Mtif3 (Translation initiation factor IF-3, mitochondrial), Mus musculus [Q9CZD5]

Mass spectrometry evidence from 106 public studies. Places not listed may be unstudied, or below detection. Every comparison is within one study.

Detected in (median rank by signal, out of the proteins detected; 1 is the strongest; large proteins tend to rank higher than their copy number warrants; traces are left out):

- small intestine epithelium: #410 of 4900 (1 study)
- fetal liver HSPCs: #1600 of 3800 (1 study)
- intestinal epithelial cells: #2900 of 7300 (1 study)
- mIMCD3 cells: #2700 of 5400 (1 study)
- cardiomyocytes: #2800 of 5800 (2 studies, 1900 to 3700)
- Hepa 1-6 cells: #3000 of 6100 (2 studies, 2200 to 3800)
- hepatoma cells: #3600 of 8600 (1 study)
- colon epithelium (Mus musculus with Citrobacter rodentium): #3200 of 6300 (1 study)
- heart left ventricle: #2800 of 4700 (2 studies, 2700 to 2900)
- brown adipose tissue: #3200 of 6000 (4 studies, 2800 to 3600)
- intestinal crypts: #2700 of 4100 (1 study)
- primary hepatocytes: #2900 of 4900 (2 studies, 2500 to 3300)
- cancer-associated fibroblasts: #3200 of 5500 (1 study)
- colon epithelial cells: #3600 of 7300 (2 studies, 3400 to 3900)
- NIH-3T3 cells: #3400 of 6200 (2 studies, 2300 to 4600)
- liver: #3500 of 6400 (25 studies, middle half 2800 to 3900)
- kidney: #3600 of 6600 (7 studies, 1600 to 4300)
- immortalized bone marrow-derived macrophages: #3500 of 6300 (1 study)
- Neuro-2a cells: #3800 of 7200 (2 studies, 3700 to 3800)
- heart: #3100 of 4800 (8 studies, middle half 2700 to 3200)
- large intestine: #3800 of 7300 (1 study)
- RAW264.7 cells: #3500 of 6200 (1 study)
- cerebral cortex: #3700 of 6500 (2 studies, 2800 to 4500)
- left ventricle: #3300 of 5100 (2 studies, 3200 to 3400)
- glomerulus: #4000 of 7400 (2 studies, 3900 to 4200)
- BMA3.1A7 cells: #3500 of 5500 (1 study)
- J774A.1 cells: #3700 of 5900 (1 study)
- kidney tubules: #3600 of 5600 (1 study)
- adipose tissue: #3900 of 6500 (1 study)
- E0771 cells: #3800 of 6000 (1 study)
- cortical neurons: #4200 of 7300 (2 studies, 4200 to 4300)
- embryonic fibroblasts: #4300 of 7300 (4 studies, 1600 to 6000)
- intestine: #4500 of 7800 (2 studies, 4200 to 4800)
- CD8+ T cells: #4200 of 6900 (3 studies, 3800 to 4900)
- brain: #4900 of 9400 (3 studies, 4600 to 5500)
- small intestine: #4000 of 6000 (2 studies, 3200 to 4700)
- hepatocytes: #4400 of 7100 (2 studies, 3700 to 5000)
- neural progenitor cells: #4200 of 6300 (1 study)
- dorsal root ganglion: #5000 of 8800 (2 studies, 4800 to 5300)
- CD4+ T cells: #4500 of 7100 (3 studies, 4000 to 4800)
- podocytes: #4700 of 7400 (1 study)
- BV-2 cells: #4600 of 7100 (2 studies, 3900 to 5400)
- striatum: #5400 of 8800 (1 study)
- pancreatic cancer cells: #5000 of 7100 (1 study)
- IMG microglial cells: #5000 of 7300 (1 study)
- spinal cord stem cell cultures: #5200 of 7700 (1 study)
- forebrain: #5200 of 7600 (1 study)
- colon: #5700 of 8800 (1 study)
- MIN6 cells: #5700 of 8300 (1 study)
- kidney glomerulus: #6100 of 8800 (1 study)

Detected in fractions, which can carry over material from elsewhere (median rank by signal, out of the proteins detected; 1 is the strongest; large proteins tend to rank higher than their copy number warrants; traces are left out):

- heart, mitochondria: #550 of 2100 (2 studies, 360 to 750)
- kidney, nuclear extract: #1600 of 7200 (1 study)

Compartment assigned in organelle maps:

- mitochondrion: liver

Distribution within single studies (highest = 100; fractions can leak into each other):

- kidney 100, liver 80, brain 52

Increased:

- day 3 vs day 0 of reprogramming, wild-type — mouse embryonic fibroblasts and early iPSC colonies during reprogramming with Yamanaka factors — 2.4× (n=3)
- day 3 vs day 0 of reprogramming, CYLD-deficient — mouse embryonic fibroblasts and early iPSC colonies during reprogramming with Yamanaka factors — 1.7× (n=3)
- 4 weeks vs 1 week of age — kidney of C57BL/6J mice — 2.1× (n=10)
- liver-specific Lonp1 knockout vs wild type — liver of mice — 2.2× (n=3)
- HCC recurrence vs no recurrence — distant normal liver tissue of mice with hepatocellular carcinoma — 4.5× (n=7)
- early diplotene vs late pachytene spermatocytes — sorted male germ cells from mouse testis — 1.7× (n=3)
- cold (5 °C) vs thermoneutral (30 °C), 3 weeks — subcutaneous white adipose tissue of male C57BL/6J mice — 2.5× (n=5)

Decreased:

- CD3/CD28 stimulation for 48 h vs not stimulated, Foxk1 knockout — CD8+ T cells from wild-type mice — 2× (n=4)
- Usp30 knockout vs wild type, both restimulated with anti-CD3 for 4.5 h — in vitro activated cytotoxic T lymphocytes from mouse, maintained in IL-2 — 1.8× (n=4)
- Rbm20 R636Q knock-in vs wild type — NP-40 soluble fraction of left ventricles of 14-17 week old mice — 1.4× (n=6)
- advanced NASH (fibrotic) vs normal — liver of mice — 1.5× (n=8)
- IgE, IL-4 and IL-33 vs untreated — cultured primary mouse mast cells — 1.6× (n=4)

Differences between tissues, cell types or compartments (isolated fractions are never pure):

- kidney vs brain — Mus musculus — 1.9× higher (n=2)
- kidney vs liver, ZT4 — Mus musculus nuclear extract — 1.5× higher (n=3)
- liver vs brain — Mus musculus — 1.5× higher (n=2)
- lung vs liver, ZT7 — Mus musculus nuclear extract — 3× lower (n=3)
- lung vs liver, ZT10 — Mus musculus nuclear extract — 2.8× lower (n=3)